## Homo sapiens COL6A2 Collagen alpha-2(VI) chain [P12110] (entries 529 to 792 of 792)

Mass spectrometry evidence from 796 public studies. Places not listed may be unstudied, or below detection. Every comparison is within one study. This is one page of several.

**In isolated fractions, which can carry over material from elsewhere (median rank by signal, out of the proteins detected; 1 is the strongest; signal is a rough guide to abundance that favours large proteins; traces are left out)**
- HCT116 cells, extracellular vesicles	rank 180 of 630 (1 study)
- amniotic fluid, depleted of abundant proteins (Homo sapiens with Human cytomegalovirus)	rank 230 of 960 (1 study)
- PANC-1 cells, culture medium	rank 270 of 1200 (1 study)
- appendix, lysosome-enriched fraction	rank 360 of 2100 (1 study)
- virions (Human betaherpesvirus 5 with Homo sapiens)	rank 350 of 1800 (1 study)
- PC-3 cells, membranes	rank 570 of 4600 (1 study)
- glioblastoma cells, mitochondria-associated membranes	rank 760 of 7500 (1 study)
- leukocyte- and platelet-rich fibrin, culture medium	rank 260 of 900 (1 study)
- HCT116 cells, culture medium	rank 450 of 2400 (2 studies, 230 to 680)
- liver, RIPA-insoluble fraction	rank 380 of 1600 (1 study)
- cerebral cortex, insoluble fraction	rank 340 of 1200 (1 study)
- blood plasma, depleted of abundant proteins	rank 470 of 2200 (3 studies, 410 to 620)
- Man-13 embryonic stem cells, culture medium	rank 540 of 2300 (1 study)
- HF-TERT fibroblasts, cell surface (Homo sapiens with human cytomegalovirus)	rank 510 of 1700 (1 study)
- HEK293 cells, culture medium	rank 640 of 2500 (1 study)
- trophectoderm stem cells, nanovesicles	rank 600 of 2100 (1 study)
- colorectal cancer cell lines, culture medium	rank 1000 of 4100 (1 study)
- A549 cells, late endosomes (Homo sapiens with Influenza A virus)	rank 1500 of 7200 (1 study)
- fibroblasts, cytosol (Homo sapiens with Murine respirovirus)	rank 1400 of 5900 (1 study)
- fibroblasts, cytosol	rank 1400 of 6100 (1 study)

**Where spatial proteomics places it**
- endoplasmic reticulum (UniProt gives secreted and extracellular space)	MRC-5 cells, fibroblasts, HFFF2 cells, HEK293 cells, U2OS cells

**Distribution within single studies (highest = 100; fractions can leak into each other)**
- central nervous system cancer cell lines 100, autonomic ganglia cancer cell lines 87, pleura cancer cell lines 65, thyroid cancer cells 46, down to haematopoietic and lymphoid cancer cell lines 6
- MDA-MB-157 cells 100, HCC1143 cells 24, SUM149PT cells 16, HCC38 cells 16, down to T47D cells 9
- BT-549 cells 100, HCC1599 cells 66, HCC1937 cells 61, MDA-MB-231 cells 52, down to MDA-MB-453 cells 23
- hepatic stellate cells 100, liver sinusoidal endothelial cells 34, Kupffer cells 7, hepatocytes 5
- foreskin fibroblasts 100, embryoid bodies 13, induced pluripotent stem cells 9
- foreskin fibroblasts 100, embryonic stem cells 18, embryoid bodies 17
- foreskin fibroblasts 100, embryoid bodies 23, embryonic stem cells 21
- RPMI-7951 cells 100, G-361 cells 30, A375 cells 11, SK-MEL-1 cells 8, down to SH-4 cells 5
- foreskin fibroblasts 100, 2102Ep cells 30
- articular cartilage superficial zone 100, articular cartilage middle zone 28, articular cartilage deep zone 17
- fibroblastic foci 100, mature scar 54, lung alveoli 31
- iPSC-derived endothelial cells 100, induced pluripotent stem cells 19
- fractions of trophectoderm stem cells: extracellular vesicles 100, nanovesicles 6, whole 6
- white adipose tissue 100, stromal vascular fraction 84, adipocytes 20
- U2OS cells 100, HCT116 cells 60, HEK293T cells 20, RPE1 cells 8
- SNU-387 cells 100, SNU-182 cells 42, HLF cells 25, PH5CH hepatocytes 20, down to Hep3B cells 1
- LPS141 cells 100, BLM cells 20, NCI-H2030 cells 6
- cancer-associated fibroblasts culture medium 100, lung cancer cell lines culture medium 17, colorectal cancer cell lines culture medium 15, pancreatic cancer cell lines culture medium 13
- SNU-387 cells 100, SNU-182 cells 42, HLF cells 25, PH5CH cells 19, down to Hep3B cells 1
- NCI-H1975 cells culture medium 100, NCI-H23 cells culture medium 31
- GIN8 cells 100, GIN28 cells 65, astrocytes 23, GIN31 cells 14
- GIN8 cells membranes 100, GIN28 cells membranes 46, astrocytes membranes 28, GIN31 cells membranes 28
- gastric tumor stroma 100, gastric tumor tissue immune cells 25, gastric tumor tissue 2
- fractions of HEK293T cells: REEP5-positive ER membrane vesicles 100, microsomes 30, whole 21
- fractions of HEK293T cells: SEC61b-positive ER membrane vesicles 100, microsomes 18, whole 8
- fractions of aorta: whole extract 100, anion exchange late peak 18, anion exchange early peak 8
- fractions of MDA-MB-231 cells: small extracellular vesicles 100, large extracellular vesicles 29, motile vesicles 22, blebbisomes 12

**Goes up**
- 6 Gy irradiation (48 h) vs untreated, in PBRM1 knockout cells — human 1BR3-hTERT immortalized fibroblasts — 1.6× (n=2)
- A922500 (DGAT1 inhibitor, 72 h) vs untreated — human A375 melanoma cells — 1.5× (n=3)
- osteogenic induction for 14 days vs growth medium (day 0), mock control cells — human ASC/TERT1 adipose-derived mesenchymal stem cells carrying an empty vector — 6.8× (n=3)
- osteogenic induction for 14 days vs growth medium (day 0), control shRNA cells — human ASC/TERT1 adipose-derived mesenchymal stem cells carrying a control shRNA vector — 3.8× (n=3)
- adipogenic differentiation (14 days) vs undifferentiated — human bone marrow-derived mesenchymal stromal cells expanded in culture — 2.7× (n=5)
- active MSC-EV preparations vs platelet lysate EV control — extracellular vesicles from conditioned medium of human bone marrow mesenchymal stromal cells vs extracellular vesicles prepared from unconditioned platelet lysate-supplemented culture medium — 15× (n=3)
- high-grade (degraded) vs low-grade (intact) cartilage from the same patients — chondrocytes freshly isolated from knee cartilage of people with osteoarthritis — 1.4× (n=68)
- wild-type anastellin (30 µM, 24 h) vs untreated — conditioned basal media from primary human coronary artery smooth muscle cells — 1.6× (n=3)
- L37AY40A mutant anastellin (30 µM, 24 h) vs untreated — conditioned basal media from primary human coronary artery smooth muscle cells — 4× (n=3)
- embryoid bodies vs iPSCs — embryoid bodies differentiated from human hi12 iPSCs vs human hi12 induced pluripotent stem cells — 1.5× (n=3)
- Barrett's esophagus vs normal esophagus — esophageal biopsies from humans — 5.5× (n=5)
- differentiated glioma cells vs glioma stem-like cells — conditioned medium of patient-derived human glioblastoma cell lines MGG4, MGG6 and MGG8 — 24× (n=3)
- TGFB1 (10 ng/mL, 48 h) vs untreated — human HCCLM3 hepatocellular carcinoma cells — 1.7× (n=3)
- AOX expression in COX6B1 knockout vs COX6B1 knockout — human HEK293 cells — 2.6× (n=3)
- ATP5F1B knockout vs wild type — human HEK293 cells — 2.1× (n=3)
- SDHA knockout vs control — human HEK293 cells — 2.5× (n=3)
- chronic heat stress 39 °C for 4 days vs 37 °C, wild type — human HEK293T cells — 4.1× (n=3)
- chronic heat stress 39 °C for 4 days vs 37 °C, Hsp90α knockout — human HEK293T cells — 3.5× (n=3)
- chronic heat stress 39 °C for 4 days vs 37 °C, Hsp90β knockout — human HEK293T cells — 3.3× (n=3)
- MG132 vs DMSO in complete medium — human HEK293T cells — 2.6× (n=4)
- MG132 vs DMSO in cysteine-free medium — human HEK293T cells — 1.9× (n=4)
- MG132 (from 2 h after infection) vs no MG132, in vaccinia virus infection at 12 h — human HFFF-TERT fibroblasts — 1.5× (n=3)
- replicative senescent vs proliferative — NP-40-insoluble fraction of human IMR90 lung fibroblasts — 1.9× (n=4)
- replicative senescent vs proliferative, both ATP-supplemented — NP-40-insoluble fraction of human IMR90 lung fibroblasts — 2.1× (n=4)
- replicative senescent vs proliferative — total lysate of human IMR90 lung fibroblasts — 1.5× (n=4)
- replicative senescent vs proliferative cells — human IMR90 lung fibroblasts — 1.5× (n=4)
- iPSC-derived endothelial cells (day 21) vs undifferentiated iPSCs — human iPSC-derived endothelial cells vs human induced pluripotent stem cells — 4.8× (n=3)
- passage 0 vs day 17 of differentiation — human induced pluripotent stem cells differentiated into keratinocytes in culture — 1.7× (n=5)
- day 4 of differentiation vs day 0 iPSCs — human Ff-I01 iPSCs differentiated into hepatocyte-like cells in 2D culture — 3.1× (n=2)
- day 7 of differentiation vs day 0 iPSCs — human Ff-I01 iPSCs differentiated into hepatocyte-like cells in 2D culture — 2× (n=3)
- day 9 of differentiation vs day 0 iPSCs — human Ff-I01 iPSCs differentiated into hepatocyte-like cells in 2D culture — 1.4× (n=3)
- day 11 of differentiation vs day 0 iPSCs — human Ff-I01 iPSCs differentiated into hepatocyte-like cells in 2D culture — 1.8× (n=3); this study has 3 more such comparisons
- diabetic kidney disease vs non-diseased kidney — formalin-fixed paraffin-embedded kidney explant tissue from humans — 2.1× (n=5)
- day 34 vs day 22 of differentiation — kidney organoids differentiated from human induced pluripotent stem cells — 7.8× (n=3)
- TGF-β1 (48 h) vs untreated — culture medium of human kidney PDGFRβ+ mesenchymal cells — 1.3× (n=3)
- TGF-β1 (72 h) vs untreated — culture medium of human kidney PDGFRβ+ mesenchymal cells — 1.5× (n=3)
- TGF-β1 (96 h) vs untreated — culture medium of human kidney PDGFRβ+ mesenchymal cells — 1.6× (n=3)
- differentiation day 2 (48 h) vs proliferating myoblasts (day -1) — immortalized human KM155C25 skeletal muscle satellite cells — 1.3× (n=3)
- differentiation day 3 (72 h) vs proliferating myoblasts (day -1) — immortalized human KM155C25 skeletal muscle satellite cells — 1.6× (n=3)
- differentiation day 4 (96 h) vs proliferating myoblasts (day -1) — immortalized human KM155C25 skeletal muscle satellite cells — 1.7× (n=3)
- severe alcohol-related hepatitis vs healthy liver — RIPA-soluble protein fraction of human liver tissue — 6.3× (n=11)
- alcohol-related cirrhosis vs healthy liver — RIPA-soluble protein fraction of human liver tissue — 2.9× (n=11)
- severe alcohol-related hepatitis vs healthy liver — RIPA-insoluble protein fraction of human liver tissue — 2.9× (n=11)
- fibrotic uninvolved airways vs non-fibrotic control airways — airway cells laser-microdissected from human lung tissue sections — 2.9× (n=6)
- cisplatin-resistant vs cisplatin-sensitive — human MDA-MB-231 triple-negative breast cancer cells — 7.1× (n=3)
- cisplatin-resistant vs cisplatin-sensitive — human MDA-MB-231 triple-negative breast cancer cells — 5× (n=3)
- TGFb1 (20 ng/ml, 5 h) vs untreated, both with control siRNA — conditioned medium of immortalized Duchenne muscular dystrophy human myotubes — 1.9× (n=3)
- TGFb1 (20 ng/ml, 5 h) vs untreated, both with SETDB1 knockdown — conditioned medium of immortalized Duchenne muscular dystrophy human myotubes — 1.7× (n=3)
- ALKAL2 (24 h) vs untreated — human NB1 neuroblastoma cells — 1.5× (n=2)
- IFN-γ (48 h) vs no IFN-γ, both with negative control siRNA — human NCI-H1944 lung adenocarcinoma cells — 1.5× (n=3)
- IFN-γ (48 h) vs no IFN-γ, both with PTP4A1 siRNA — human NCI-H1944 lung adenocarcinoma cells — 1.5× (n=3)
- pancreatic ductal adenocarcinoma vs normal — formalin-fixed paraffin-embedded pancreas tissue from people — 2.3× (n=9)
- STAU1 knockdown vs control — human RD embryonal rhabdomyosarcoma cells — 4.2× (n=3)
- FT671 vs DMSO, undifferentiated — human SH-SY5Y neuroblastoma cells — 5.4× (n=3)
- retinoic acid in 10% FBS for 6 days vs undifferentiated — human SH-SY5Y neuroblastoma cells — 2.8× (n=3)
- retinoic acid then retinoic acid plus TPA in 10% FBS for 6 days vs undifferentiated — human SH-SY5Y neuroblastoma cells — 4.1× (n=3)
- retinoic acid in 3% FBS for 6 days vs undifferentiated — human SH-SY5Y neuroblastoma cells — 2× (n=3)
- retinoic acid then retinoic acid plus TPA in 3% FBS for 6 days vs undifferentiated — human SH-SY5Y neuroblastoma cells — 2.9× (n=3)
- 3D culture vs 2D culture — human SK-HEP-1 hepatocellular carcinoma cells — 1.9× (n=4)
- sham-irradiated cultures at 7 days vs 1 day — 3D aggregates of human embryonic stem cell-derived cardiomyocytes (H9 line), 60 days old — 3.3× (n=5)
- PMA-differentiated M0 macrophages vs undifferentiated THP-1 monocytes — PMA-differentiated human THP-1 macrophages vs human THP-1 cells — quantified only in M0 (n=3)
- M2-like polarization (IL-4 + IL-13) vs M0 macrophages — PMA-differentiated human THP-1 macrophages — 2.6× (n=3)
- recipients 4 weeks after transplantation vs donors before transplantation — urine of people in living kidney transplantation — 2.5× (n=23)
- recipients 1 year after transplantation vs donors before transplantation — urine of people in living kidney transplantation — 3.6× (n=4)
- MS chronic inactive lesion vs control white matter — laser-microdissected formalin-fixed post-mortem human brain tissue — 21× (n=3)
- MS chronic inactive lesion vs MS periplaque white matter — laser-microdissected formalin-fixed post-mortem human brain tissue — 7× (n=3)

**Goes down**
- adrenocortical tumour vs normal adrenal tissue — adrenal gland tissue from children — 5.4× (n=32)
- about 31-33 weeks vs about 20 weeks of gestation — albumin-depleted amniotic fluid from pregnant women — 1.7× (n=7)
- about 31-33 weeks vs about 26 weeks of gestation — albumin-depleted amniotic fluid from pregnant women — 1.4× (n=7)
- term vs second trimester gestation — extracellular vesicles isolated from human amniotic fluid — 2.5× (n=6)
- COVID-19 patients vs healthy controls — high-abundance-protein-depleted serum from adult humans — 1.4× (n=7)
- CHIR99021 plus IFN-gamma vs untreated — concentrated conditioned medium of human bone marrow-derived multipotent stromal cells cultured in serum-free medium — 1.6× (n=4)
- triple-negative breast tumor vs matched adjacent non-tumor tissue — surgically resected breast tissue from patients with triple-negative breast cancer — 3.2× (n=9)
- ulipristal acetate (12 weeks) vs before treatment — laser-capture microdissected lobular epithelium and peri-lobular stroma from breast tissue of premenopausal women — 2× (n=4)
- complicated lesion vs atheromatous plaque — human carotid artery tissue — quantified only in Atheroma (n=5)
- colon tumour vs non-tumour mucosa — extracellular vesicles isolated from the interstitium of human colon tissue — 2.6× (n=10)
- primary colorectal cancer tumour vs normal colon tissue — formalin-fixed paraffin-embedded tissue from colorectal cancer patients — 2.3× (n=16)
- primary colorectal carcinoma vs normal adjacent mucosa — colon tissue of patients with metastatic colorectal cancer — 5.1× (n=4)
- colorectal cancer tumor vs adjacent normal tissue — colon tissue from colorectal cancer patients — 3.1× (n=45)
- colorectal adenocarcinoma vs matched benign colonic mucosa — colorectal adenocarcinoma tissue of colorectal cancer patients vs colonic mucosa of colorectal cancer patients — 2× (n=15)
- cortical organoids (IDMA medium) vs undifferentiated iPSCs — 10-week cortical organoids differentiated from human induced pluripotent stem cells vs human induced pluripotent stem cells (UCLiOO017-A-1 line) — quantified only in iPSC (n=3)
- covalent PIN1 inhibitor CL41 vs DMSO — cultured human cells — 1.6× (n=2)
- covalent PIN1 inhibitor CL71 vs DMSO — cultured human cells — 1.4× (n=2)
- covalent PIN1 inhibitor CL74 vs DMSO — cultured human cells — 1.4× (n=2)
- leader vs follower subpopulation — conditioned medium of human H1299 leader subpopulation cells vs conditioned medium of human H1299 follower subpopulation cells — 5.1× (n=4)
- DTT vs untreated — human dermal fibroblasts — 2.9× (n=3)
- DTT vs no DTT, both with PDGF — human dermal fibroblasts — 2.9× (n=3)
- P2 + P5 peptides vs untreated — secreted proteins in serum-free culture supernatant of primary human dermal fibroblasts — 4.8× (n=3)
- 14 days of differentiation (PBS) vs undifferentiated — human neural stem cells differentiated in culture for 14 days vs human neural stem cells in culture — 1.7× (n=3)
- 30 days of differentiation vs undifferentiated stem cells — human neocortex-derived neuroepithelial stem cell cultures — 3.5× (n=3)
- 60 days of differentiation vs undifferentiated stem cells — human neocortex-derived neuroepithelial stem cell cultures — 3.7× (n=3)
- 90 days of differentiation vs undifferentiated stem cells — human neocortex-derived neuroepithelial stem cell cultures — 7.1× (n=3)
- 120 days of differentiation vs undifferentiated stem cells — human neocortex-derived neuroepithelial stem cell cultures — 3.1× (n=2)
- rosiglitazone vs solvent control — adipocytes differentiated in culture from stromal vascular fraction cells of human subcutaneous adipose tissue — 2.1× (n=7)
- neoplastic parenchyma vs histologically healthy acinar parenchyma — microdissected parenchymal regions of pancreas from pancreatic ductal adenocarcinoma patients — 3.8× (n=9)
- BRG1 knockout after 8 months vs early time point — human HCT116 colorectal cancer cells — 1.6× (n=2)
- AAV5 triple transfection (72 h) vs mock transfection — human FreeStyle 293-F (HEK293) suspension cells — 1.6× (n=3)
- hypoxia (1% O2, 1 week) vs normoxia (21% O2) — human HEK293 wild-type cells — 2× (n=3)
- serum-free substitute vs fetal bovine serum at seeding, 2 weeks culture — 3D spheroids of primary human hepatocytes — 1.8× (n=4)
- vaccinia virus 4 h vs 18 h mock — human HFFF-TERT fibroblasts — 1.4× (n=3)
- vaccinia virus 6 h vs 18 h mock — human HFFF-TERT fibroblasts — 1.6× (n=3)
- vaccinia virus 8 h vs 18 h mock — human HFFF-TERT fibroblasts — 1.9× (n=3)
- vaccinia virus 12 h vs 18 h mock — human HFFF-TERT fibroblasts — 2.1× (n=3)
- vaccinia virus 18 h vs 18 h mock — human HFFF-TERT fibroblasts — 2.4× (n=3)
- vaccinia virus infection (18 h) vs mock — human HFFF-TERT fibroblasts, cell-surface glycoprotein enrichment — 1.6× (n=2)
- MVA infection (4 h) vs mock-infected — human HFFF-TERT telomerase-immortalised foreskin fibroblasts — 1.6× (n=2)
- MVA infection (8 h) vs mock-infected — human HFFF-TERT telomerase-immortalised foreskin fibroblasts — 1.9× (n=2)
- MVA infection (12 h) vs mock-infected — human HFFF-TERT telomerase-immortalised foreskin fibroblasts — 2.1× (n=2)
- MVA infection (18 h) vs mock-infected — human HFFF-TERT telomerase-immortalised foreskin fibroblasts — 1.8× (n=2)
- MVA infection with cytosine arabinoside (18 h) vs mock-infected — human HFFF-TERT telomerase-immortalised foreskin fibroblasts — 1.7× (n=2)
- narciclasine (24 h) vs DMSO — human HMC3 microglial cells — 2.3× (n=3)
- elesclomol with CuCl2 vs vehicle (DMSO) — human HT-1080 fibrosarcoma cells — 1.3× (n=3)
- hydrogen peroxide (2 h, lysed 24 h later) vs untreated — proliferative early-passage human IMR90 lung fibroblasts — 2.6× (n=3)
- 8 uM Bortezomib (4 h) vs untreated, senescent cells — human IMR90 lung fibroblasts — 1.7× (n=4)
- induced hepatocytes vs iPSCs, both control — induced hepatocytes differentiated from human iPSCs in culture vs human induced pluripotent stem cells — 1.8× (n=5)
- day 2 vs day 0 of neuronal differentiation — H9 human embryonic stem cells differentiating into induced neurons by NGN2 induction — 1.4× (n=2)
- day 4 vs day 0 of neuronal differentiation — H9 human embryonic stem cells differentiating into induced neurons by NGN2 induction — 3.3× (n=2)
- day 6 vs day 0 of neuronal differentiation — H9 human embryonic stem cells differentiating into induced neurons by NGN2 induction — 4× (n=2)
- day 8 vs day 0 of neuronal differentiation — H9 human embryonic stem cells differentiating into induced neurons by NGN2 induction — 2.2× (n=2); this study has 2 more such comparisons
- day 7 of neuronal induction vs undifferentiated iPSCs — human iPSC-derived cells carrying doxycycline-inducible NGN2, cultured feeder-free — 6.1× (n=3)
- day 14 of neuronal induction vs undifferentiated iPSCs — human iPSC-derived cells carrying doxycycline-inducible NGN2, cultured feeder-free — 4.4× (n=3)
- iPSC 201B7 vs parental dermal fibroblasts — human induced pluripotent stem cells 201B7 vs human dermal fibroblasts HDF1388 in culture — 22× (n=3)
- day 60 vs day 5 of maturation, wild type — human iPSC-derived cardiomyocytes — 2.5× (n=3)
- 1000 nM PTN vs untreated — human iPSC-derived microglia-like cells — 1.7× (n=4)
- day 3 of neuronal differentiation vs undifferentiated iPSCs — human KOLF2.1J iPSCs differentiated into neurons in culture — 4.7× (n=5)
- day 10 of neuronal differentiation vs undifferentiated iPSCs — human KOLF2.1J iPSCs differentiated into neurons in culture — quantified only in day 0 (n=5)
- day 14 of neuronal differentiation vs undifferentiated iPSCs — human KOLF2.1J iPSCs differentiated into neurons in culture — quantified only in day 0 (n=5)
- day 21 of neuronal differentiation vs undifferentiated iPSCs — human KOLF2.1J iPSCs differentiated into neurons in culture — quantified only in day 0 (n=5)
- day 28 of neuronal differentiation vs undifferentiated iPSCs — human KOLF2.1J iPSCs differentiated into neurons in culture — quantified only in day 0 (n=5)
- erdafitinib-resistant vs parental — human JMSU1 bladder cancer cells — 7.5× (n=3)
- PUM2 siRNA vs non-targeting siRNA — human KGN granulosa tumor cells — 1.9× (n=3)
- lung adenocarcinoma vs matched adjacent normal lung — surgically resected lung tissue from lung adenocarcinoma patients — 1.9× (n=22)
- lung tumor vs normal tumor-adjacent tissue — lung tissue of non-small cell lung cancer patients — 2.6× (n=25)
- large cell carcinoma vs adenocarcinoma — early-stage non-small cell lung cancer tumours — 1.3× (n=22)
- classical Hodgkin lymphoma cells vs small lymphocytic lymphoma cells — laser-microdissected cells from FFPE lymph node tissue of a patient with composite lymphoma — 2.7× (n=4, technical repeats)
- IFNγ (250 U/ml, 48 h) vs untreated — human MD55A3 melanoma cells — 8.9× (n=2)
- palbociclib (7 days) vs DMSO — serum-free culture medium of human MDA-MB-231 breast cancer cells — 1.7× (n=3)
- formalin-fixed paraffin-embedded vs fresh frozen preservation — WHO grade I meningioma tumour tissue from patients — 2.1× (n=8)
- baicalein vs control, both stimulated with TGF-β1 — human MRC-5 lung fibroblast cells — 2× (n=3)
- ALKAL2 with lorlatinib vs ALKAL2 alone, 24 h — human NB1 neuroblastoma cells — 1.6× (n=2)
- vvDD-IL15 vaccinia virus infection vs mock — human PANC-1 pancreatic carcinoma cells — 1.4× (n=4)
- RMC-7977 (168 h) vs DMSO — human PANC-1 pancreatic cancer cells — 1.8× (n=3)
- day 59 duct-like organoids vs day 13 pancreatic progenitors — pancreatic cells differentiated in vitro from human embryonic stem cell line HUES8 — 1.6× (n=3)
- SHP099 vs DMSO — conditioned medium of human pancreatic stellate cells — 1.5× (n=3)
- long-term zinc treatment vs untreated — human PC-3 prostate cancer cells — 12× (n=3)
- compound T (48 h) vs DMSO — human PC3 cells — 4.2× (n=3)
- day 8 vs day 0 of neuronal induction, 3D culture — human ReNcell neural stem cells differentiated into neurons — 1.4× (n=2)
- day 18 vs day 0 of neuronal induction, 3D culture — human ReNcell neural stem cells differentiated into neurons — 1.5× (n=2)
- 10 µM TBBPS vs DMSO (4 days) — in vitro differentiated human SGBS adipocytes — 1.7× (n=4)
- 10 µM TCBPS vs DMSO (4 days) — in vitro differentiated human SGBS adipocytes — 1.5× (n=4)
- rosiglitazone vs DMSO (8 days) — in vitro differentiated human SGBS adipocytes — 1.8× (n=3)
- 10 µM TBBPA vs DMSO (8 days) — in vitro differentiated human SGBS adipocytes — 1.6× (n=4); this study has 2 more such comparisons
- differentiated vs undifferentiated, wild type — human SH-SY5Y neuroblastoma cells — 2.2× (n=3)
- differentiation for 10 days vs undifferentiated, wild type — human SH-SY5Y neuroblastoma cells — 2× (n=3)
- lesional vs normally looking skin of psoriasis patients — skin biopsies of human volunteers and psoriasis patients — 2× (n=5)
- 7 days after wounding vs 1 day after wounding — full-thickness skin biopsies from leg wounds of healthy older adults — 1.5× (n=14)
- periprosthetic joint infection vs non-infectious arthroplasty failure — sonicate fluid from arthroplasty components removed at revision surgery from people — 4× (n=24)
- MZ1-resistant vs parental — human SUM159 breast cancer cells — 3.1× (n=4)
- MVA infection (4 h) vs mock-infected (4 h) — PMA-differentiated human THP-1 macrophages — 2.5× (n=2)
- MVA infection (12 h) vs mock-infected (12 h) — PMA-differentiated human THP-1 macrophages — 2.9× (n=2)
- MVA infection with cytosine arabinoside (12 h) vs mock-infected (12 h) — PMA-differentiated human THP-1 macrophages — 2.9× (n=2)
- heat-inactivated MVA (12 h) vs mock-infected (12 h) — PMA-differentiated human THP-1 macrophages — 1.5× (n=2)
- CKD stage 5 vs healthy controls — urine of adult people — 2.8× (n=6)
- reconditioning with whole blood vs decellularized — tissue-engineered human veins — 1.8× (n=15)
- GRASP55 knockout vs wild type — secreted proteins in culture medium of human WI-26 fibroblasts — 3.6× (n=4)

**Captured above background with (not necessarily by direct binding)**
- guanidine-extracted ECM-enriched fraction vs tissue lysis buffer soluble fraction — engineered vascular tissues (fibrin-based 3D hydrogels) from primary human aortic smooth muscle cells, deglycosylated — 13× (n=7)
- PRSS35-BirA-HA induced with doxycycline vs uninduced vehicle control — streptavidin pull-downs from human primary fibroblasts expressing PRSS35-BirA-HA — 15× (n=3)
- EZH1 pull-down vs IgG control, cycling cells — anti-EZH1 pull-downs from human fibroblasts vs anti-IgG pull-downs from human fibroblasts — 3.3× (n=3)
- EZH1 pull-down vs IgG control, quiescent cells — anti-EZH1 pull-downs from human fibroblasts vs anti-IgG pull-downs from human fibroblasts — 16× (n=3)
- biotinylated glycoproteins vs non-biotinylated background, TECPR2 mutant cells — culture medium of human 293T cells — 33× (n=4)
- 3D spheres enriched for cancer stem cells vs adherent 2D culture — primary high-grade serous ovarian cancer cells derived from patient ascites and cultured ex vivo — 2× (n=10)

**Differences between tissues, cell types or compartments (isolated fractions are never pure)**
- embryonal carcinoma cells vs foreskin fibroblasts — Homo sapiens — 3.1× lower (n=3)
- late vs early endosomes, infected without amphotericin B — Homo sapiens A549 cells — 4× higher (n=3)
- interfascicular matrix vs fascicles, old Achilles tendon — Homo sapiens Achilles tendon — 2.2× higher (n=4)
- adipocyte-fraction EVs vs stromal vascular fraction EVs — Homo sapiens extracellular vesicles — 9.6× higher (n=11)
- primary adipocytes vs stromal vascular fraction — Homo sapiens — 4.3× lower (n=7)
- amniotic mesenchymal stem cell medium vs amniotic epithelial cell medium — Homo sapiens culture medium — 31× higher (n=3)
- interfascicular matrix vs fascicles, middle-aged anterior tibialis tendon — Homo sapiens anterior tibialis tendon — 2.4× higher (n=4)
- anion exchange late peak vs protein extract — guanidine-HCl extracts of thoracic aortic aneurysm tissue from patients — 4.7× lower (n=3)
- anion exchange early peak vs protein extract — guanidine-HCl extracts of thoracic aortic aneurysm tissue from patients — 13× lower (n=3)
- anion exchange late peak vs early peak — guanidine-HCl extracts of thoracic aortic aneurysm tissue from patients — 1.9× higher (n=3)
- immune-enriched vs tumor-enriched cellular neighborhood — archival FFPE triple-negative breast cancer tissue, laser-microdissected cellular neighborhoods — 4.6× lower (n=4)
- CAF secretome vs colorectal cancer cell secretome — Homo sapiens culture medium — 4.7× higher (n=9)
- cancer-associated fibroblasts vs cancer cell lines — Homo sapiens — 79× higher (n=3)
- P1 subpopulation vs unfractionated bulk sEVs — Homo sapiens cardiac progenitor cells extracellular vesicles — 3.7× lower (n=4)
- P2 subpopulation vs unfractionated bulk sEVs — Homo sapiens cardiac progenitor cells extracellular vesicles — 2.2× higher (n=4)
- P1 vs P2 subpopulation — small extracellular vesicles from human cardiac progenitor cell cultures, SEC-separated — 8.5× lower (n=4)
- P3 vs P2 subpopulation — small extracellular vesicles from human cardiac progenitor cell cultures, SEC-separated — 2.4× lower (n=4)
- artery vs adjacent parenchyma, non-demented control — Homo sapiens — quantified only in Control artery (n=4)
- isolated cerebral vessels vs bulk cortical tissue — cortical brain tissue of healthy adult humans — 11× higher (n=4)
- extracellular vesicles vs input CSF — Homo sapiens cerebrospinal fluid — 58× higher (n=2, technical repeats)
- cultured fibroblasts vs cultured keratinocytes — Homo sapiens — 35× higher (n=5)
- embryonic stem cells vs foreskin fibroblasts — Homo sapiens — quantified only in Fibroblasts (n=3)
- epithelium overlying fibroblastic foci vs IPF alveoli — laser-capture microdissected formalin-fixed lung tissue from humans — 3.6× lower (n=11)
- FOXJ1-positive vs FOXJ1-negative epithelium — laser-microdissected epithelial cells from human fallopian tube lesions and high-grade serous carcinoma — 1.8× lower (n=25)
- fibroblasts vs embryonic stem cells — Homo sapiens — 7.9× higher (n=3)
- fibroblastic focus vs adjacent alveoli — Homo sapiens — 3.2× higher (n=6)
- fibroblastic foci vs IPF alveoli — laser-capture microdissected formalin-fixed lung tissue from humans — 2.6× higher (n=12)
- fibroblasts vs iPSCs — Homo sapiens — 12× higher (n=3)
- foreskin fibroblasts vs H9 embryonic stem cells — Homo sapiens — 5.4× higher (n=3)
- foreskin fibroblasts vs HS980 embryonic stem cells — Homo sapiens — 4.7× higher (n=3)
- nuclear vs cytoplasmic fraction, mock-infected — Homo sapiens foreskin fibroblasts — 2.6× higher (n=3)
- tumor cell regions vs cancer-associated fibroblast regions — Homo sapiens — 45× lower (n=3)
- hepatic stellate cells vs hepatocytes — Homo sapiens — 17× higher (n=3)
- HUVECs vs iPSCs — Homo sapiens — quantified only in iPSC (n=3)
- hiPS cells vs HEK293 cells, both carrying inducible KRAB-dCas9 — Homo sapiens — 30× higher (n=3)
- MoVes vs small EVs — extracellular vesicles from human MDA-MB-231 breast cancer cells — 4.3× lower (n=3)
- extracellular vesicle fraction vs soluble factor fraction — serum-free conditioned medium of human MRC5 lung fibroblasts — 3.8× higher (n=5)
- stroma vs tumor epithelium — Homo sapiens — 12× higher (n=15)
- PC3 vs 22RV1 cells, both vehicle controls in full medium — Homo sapiens — 2.5× lower (n=2)
- large EVs vs small EVs, both from non-demented controls — Homo sapiens prefrontal cortex — quantified only in control small EVs (n=3, technical repeats)
- skull vs vertebra — Homo sapiens — 1.6× higher (n=15)
- tumor cell compartment vs stroma compartment, primary tumor — Homo sapiens — 32× lower (n=12)
- subacromial bursa vs supraspinatus tendon — Homo sapiens — 2.1× lower (n=7)
- extracellular vesicles vs whole cell lysate — Homo sapiens trophectoderm stem cells — 18× higher (n=6)
- visceral vs subcutaneous adipose tissue — Homo sapiens — 1.6× lower (n=32)